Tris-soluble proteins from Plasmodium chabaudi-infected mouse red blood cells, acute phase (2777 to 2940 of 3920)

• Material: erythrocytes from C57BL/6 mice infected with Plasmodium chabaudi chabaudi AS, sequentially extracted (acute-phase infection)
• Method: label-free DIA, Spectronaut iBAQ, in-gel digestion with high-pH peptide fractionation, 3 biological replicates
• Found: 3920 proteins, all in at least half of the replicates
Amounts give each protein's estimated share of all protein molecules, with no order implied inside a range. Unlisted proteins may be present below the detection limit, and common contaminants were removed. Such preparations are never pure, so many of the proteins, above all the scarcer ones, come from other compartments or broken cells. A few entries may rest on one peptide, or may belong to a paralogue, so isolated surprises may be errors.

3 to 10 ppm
Abcb4 (Phosphatidylcholine translocator ABCB4) from Mus musculus; Abcb8 (Mitochondrial potassium channel ATP-binding subunit) from Mus musculus; Acbd3 (Golgi resident protein GCP60) from Mus musculus; Aldh3b2 (Aldehyde dehydrogenase family 3 member B2) from Mus musculus; Ap3b1 (AP-3 complex subunit beta-1) from Mus musculus; Asah1 (Acid ceramidase) from Mus musculus; Bckdha (2-oxoisovalerate dehydrogenase subunit alpha, mitochondrial) from Mus musculus; Bola3 (BolA-like protein 3) from Mus musculus; C2cd2l (Phospholipid transfer protein C2CD2L) from Mus musculus; Cars1 (Cysteine--tRNA ligase, cytoplasmic) from Mus musculus; Casp6 (Caspase-6) from Mus musculus; Chmp3 (Charged multivesicular body protein 3) from Mus musculus; Chmp4b (Charged multivesicular body protein 4b) from Mus musculus; Ciao2a (Cytosolic iron-sulfur assembly component 2A) from Mus musculus; Colgalt1 (Procollagen galactosyltransferase 1) from Mus musculus; Cops6 (COP9 signalosome complex subunit 6) from Mus musculus; Coro7 (Coronin-7) from Mus musculus; Crot (Peroxisomal carnitine O-octanoyltransferase) from Mus musculus; Cul1 (Cullin-1) from Mus musculus; Cul5 (Cullin-5) from Mus musculus; Cyria (CYFIP-related Rac1 interactor A) from Mus musculus; Czib (CXXC motif containing zinc binding protein) from Mus musculus; Daglb (Diacylglycerol lipase-beta) from Mus musculus; Dcaf8 (DDB1- and CUL4-associated factor 8) from Mus musculus.
Dctn1 (Dynactin subunit 1) from Mus musculus; Dhodh (Dihydroorotate dehydrogenase (quinone), mitochondrial) from Mus musculus; Ecsit (Evolutionarily conserved signaling intermediate in Toll pathway, mitochondrial) from Mus musculus; Emc2 (ER membrane protein complex subunit 2) from Mus musculus; Engase (Cytosolic endo-beta-N-acetylglucosaminidase) from Mus musculus; Enpp4 (Bis(5'-adenosyl)-triphosphatase enpp4) from Mus musculus; Epb41l2 (Band 4.1-like protein 2) from Mus musculus; F2rl2 (Proteinase-activated receptor 3) from Mus musculus; Fam234b (Protein FAM234B) from Mus musculus; Fastkd2 (FAST kinase domain-containing protein 2, mitochondrial) from Mus musculus; Fbxo6 (F-box only protein 6) from Mus musculus; Fnta (Protein farnesyltransferase/geranylgeranyltransferase type-1 subunit alpha) from Mus musculus; Fus (RNA-binding protein FUS) from Mus musculus; Gadd45gip1 (Large ribosomal subunit protein mL64) from Mus musculus; Gpd1l (Glycerol-3-phosphate dehydrogenase 1-like protein) from Mus musculus; Hspb1 (Heat shock protein beta-1) from Mus musculus; Ip6k1 (Inositol hexakisphosphate kinase 1) from Mus musculus; Kpna1 (Importin subunit alpha-5) from Mus musculus; Lamtor3 (Ragulator complex protein LAMTOR3) from Mus musculus; Lancl1 (Glutathione S-transferase LANCL1) from Mus musculus; Mad2l1 (Mitotic spindle assembly checkpoint protein MAD2A) from Mus musculus; Mat2a (S-adenosylmethionine synthase isoform type-2) from Mus musculus; Mindy2 (Ubiquitin carboxyl-terminal hydrolase MINDY-2) from Mus musculus; Mov10 (Putative helicase MOV-10) from Mus musculus.
Mrps16 (Small ribosomal subunit protein bS16m) from Mus musculus; Mrps17 (Small ribosomal subunit protein uS17m) from Mus musculus; Mterf4 (Transcription termination factor 4, mitochondrial) from Mus musculus; Mtfr1l (Mitochondrial fission regulator 1-like) from Mus musculus; Npm1 (Nucleophosmin) from Mus musculus; Nrbp1 (Nuclear receptor-binding protein) from Mus musculus; Nsdhl (Sterol-4-alpha-carboxylate 3-dehydrogenase, decarboxylating) from Mus musculus; Nudt2 (Bis(5'-nucleosyl)-tetraphosphatase [asymmetrical]) from Mus musculus; Otub2 (Ubiquitin thioesterase OTUB2) from Mus musculus; Pacc1 (Proton-activated chloride channel) from Mus musculus; PCHAS_0113100 (major facilitator superfamily-related transporter, putative) from Plasmodium chabaudi; PCHAS_0113500 (fam-a protein) from Plasmodium chabaudi; PCHAS_0208900 (conserved Plasmodium protein, unknown function) from Plasmodium chabaudi; PCHAS_0305500 (conserved Plasmodium protein, unknown function) from Plasmodium chabaudi; PCHAS_0404600 (GRIP domain-containing protein, putative) from Plasmodium chabaudi; PCHAS_0408400 (N2227-like protein, putative) from Plasmodium chabaudi; PCHAS_0412700 (vesicle transport v-SNARE protein, putative) from Plasmodium chabaudi; PCHAS_0416500 (conserved Plasmodium protein, unknown function) from Plasmodium chabaudi; PCHAS_0511300 (U3 small nucleolar ribonucleoprotein protein MPP10, putative) from Plasmodium chabaudi; PCHAS_0512200 (methyltransferase, putative) from Plasmodium chabaudi; PCHAS_0512500 (rRNA-processing protein EBP2, putative) from Plasmodium chabaudi; PCHAS_0512700 (partial CSTF domain-containing protein, putative) from Plasmodium chabaudi; PCHAS_0514200 (pre-mRNA-splicing factor ATP-dependent RNA helicase PRP22, putative) from Plasmodium chabaudi; PCHAS_0515600 (protein phosphatase inhibitor 3, putative) from Plasmodium chabaudi.
PCHAS_0521900 (AP2 domain transcription factor, putative) from Plasmodium chabaudi; PCHAS_0614200 (mediator of RNA polymerase II transcription subunit 8, putative) from Plasmodium chabaudi; PCHAS_0707200 (alpha/beta hydrolase, putative) from Plasmodium chabaudi; PCHAS_0711300 (protein KIC5, putative) from Plasmodium chabaudi; PCHAS_0802600 (HECT-type E3 ubiquitin ligase UT, putative) from Plasmodium chabaudi; PCHAS_0809000 (GTPase-activating protein, putative) from Plasmodium chabaudi; PCHAS_0821300 (chaperone, putative) from Plasmodium chabaudi; PCHAS_0825500 (thiamine pyrophosphokinase, putative) from Plasmodium chabaudi; PCHAS_0831600 (peptidyl-prolyl cis-trans isomerase, putative) from Plasmodium chabaudi; PCHAS_0905400 (IWS1-like protein, putative) from Plasmodium chabaudi; PCHAS_0927800 (major facilitator superfamily-related transporter, putative) from Plasmodium chabaudi; PCHAS_1002000 (ubiquitin specific protease, putative) from Plasmodium chabaudi; PCHAS_1008600 (protein phosphatase PPM1, putative) from Plasmodium chabaudi; PCHAS_1012300 (PHD finger protein PHD2, putative) from Plasmodium chabaudi; PCHAS_1015200 (acid phosphatase, putative) from Plasmodium chabaudi; PCHAS_1023300 (surface protein P113, putative) from Plasmodium chabaudi; PCHAS_1027700 (ribosomal RNA small subunit methyltransferase A1, putative) from Plasmodium chabaudi; PCHAS_1037100 (RNA-binding protein, putative) from Plasmodium chabaudi; PCHAS_1113500 (conserved Plasmodium protein, unknown function) from Plasmodium chabaudi; PCHAS_1134900 (riboflavin kinase, putative) from Plasmodium chabaudi; PCHAS_1138200 (conserved Plasmodium protein, unknown function) from Plasmodium chabaudi; PCHAS_1145600 (erythrocyte membrane associated protein 2, putative) from Plasmodium chabaudi; PCHAS_1213000 (translation initiation factor eIF-2B subunit delta, putative) from Plasmodium chabaudi; PCHAS_1220500 (Cg2 protein, putative) from Plasmodium chabaudi.
PCHAS_1223200 (AP-3 complex subunit delta, putative) from Plasmodium chabaudi; PCHAS_1229400 (nucleolar protein 10, putative) from Plasmodium chabaudi; PCHAS_1231000 (zinc finger protein, putative) from Plasmodium chabaudi; PCHAS_1246700 (Plasmodium exported protein, unknown function) from Plasmodium chabaudi; PCHAS_1302100 (fam-a protein) from Plasmodium chabaudi; PCHAS_1311500 (conserved Plasmodium protein, unknown function) from Plasmodium chabaudi; PCHAS_1317500 (conserved Plasmodium protein, unknown function) from Plasmodium chabaudi; PCHAS_1317900 (acetyl-CoA acetyltransferase, putative) from Plasmodium chabaudi; PCHAS_1320000 (conserved Plasmodium protein, unknown function) from Plasmodium chabaudi; PCHAS_1344300 (DEAD box helicase, putative) from Plasmodium chabaudi; PCHAS_1350700 (conserved Plasmodium protein, unknown function) from Plasmodium chabaudi; PCHAS_1360900 (CDT1-like protein, putative) from Plasmodium chabaudi; PCHAS_1365700 (elongation factor Tu, putative) from Plasmodium chabaudi; PCHAS_1405800 (AAR2 protein, putative) from Plasmodium chabaudi; PCHAS_1437300 (pre-mRNA-processing factor 17, putative) from Plasmodium chabaudi; PCHAS_1440300 (phospholipid-transporting ATPase, putative) from Plasmodium chabaudi; PCHAS_1442400 (small subunit rRNA processing factor, putative) from Plasmodium chabaudi; PCHAS_1460600 (kinesin-13, putative) from Plasmodium chabaudi; PCHAS_1466700 (ATP-dependent RNA helicase DRS1, putative) from Plasmodium chabaudi; Pdlim5 (PDZ and LIM domain protein 5) from Mus musculus; Pdp1 ([Pyruvate dehydrogenase [acetyl-transferring]]-phosphatase 1, mitochondrial) from Mus musculus; Pdxk (Pyridoxal kinase) from Mus musculus; Pear1 (Platelet endothelial aggregation receptor 1) from Mus musculus; Pfas (Phosphoribosylformylglycinamidine synthase) from Mus musculus.
Pfkm (ATP-dependent 6-phosphofructokinase, muscle type) from Mus musculus; Pggt1b (Geranylgeranyl transferase type-1 subunit beta) from Mus musculus; Pkp1 (Plakophilin-1) from Mus musculus; Plekhf2 (Pleckstrin homology domain-containing family F member 2) from Mus musculus; Por (NADPH--cytochrome P450 reductase) from Mus musculus; Ppic (Peptidyl-prolyl cis-trans isomerase C) from Mus musculus; Prkab1 (5'-AMP-activated protein kinase subunit beta-1) from Mus musculus; Prmt1 (Protein arginine N-methyltransferase 1) from Mus musculus; Ptpra (Receptor-type tyrosine-protein phosphatase alpha) from Mus musculus; Pycr3 (Pyrroline-5-carboxylate reductase 3) from Mus musculus; Rab6b (Ras-related protein Rab-6B) from Mus musculus; Rap2a (Ras-related protein Rap-2a) from Mus musculus; Rer1 (Protein RER1) from Mus musculus; Rfesd (Rieske domain-containing protein) from Mus musculus; Rspry1 (RING finger and SPRY domain-containing protein 1) from Mus musculus; Scamp5 (Secretory carrier-associated membrane protein 5) from Mus musculus; Shank3 (SH3 and multiple ankyrin repeat domains protein 3) from Mus musculus; Slc1a5 (Neutral amino acid transporter B(0)) from Mus musculus; Smap2 (Stromal membrane-associated protein 2) from Mus musculus; Srsf7 (Serine/arginine-rich splicing factor 7) from Mus musculus; Stmn1 (Stathmin) from Mus musculus; Stx5 (Syntaxin-5) from Mus musculus; Taok3 (Serine/threonine-protein kinase TAO3) from Mus musculus; Tbc1d17 (TBC1 domain family member 17) from Mus musculus.
Timm17b (Mitochondrial import inner membrane translocase subunit Tim17-B) from Mus musculus; Tjp2 (Tight junction protein 2) from Mus musculus; Tmbim6 (Bax inhibitor 1) from Mus musculus; Tmed1 (Transmembrane emp24 domain-containing protein 1) from Mus musculus; Tmx2 (Thioredoxin-related transmembrane protein 2) from Mus musculus; Tor1aip2 (Torsin-1A-interacting protein 2) from Mus musculus; Usp24 (Ubiquitin carboxyl-terminal hydrolase 24) from Mus musculus; Usp47 (Ubiquitin carboxyl-terminal hydrolase 47) from Mus musculus; Vac14 (Protein VAC14 homolog) from Mus musculus; Vmp1 (Vacuole membrane protein 1) from Mus musculus; Vps25 (Vacuolar protein-sorting-associated protein 25) from Mus musculus; Vps36 (Vacuolar protein-sorting-associated protein 36) from Mus musculus; Vps37c (Vacuolar protein sorting-associated protein 37C) from Mus musculus; Vps45 (Vacuolar protein sorting-associated protein 45) from Mus musculus; Vti1b (Vesicle transport through interaction with t-SNAREs homolog 1B) from Mus musculus; Wdr37 (WD repeat-containing protein 37) from Mus musculus; Wnk1 (Serine/threonine-protein kinase WNK1) from Mus musculus; Wwp2 (NEDD4-like E3 ubiquitin-protein ligase WWP2) from Mus musculus.

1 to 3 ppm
PCHAS_1138600 (conserved Plasmodium protein, unknown function) from Plasmodium chabaudi; Sh3glb2 (Endophilin-B2) from Mus musculus.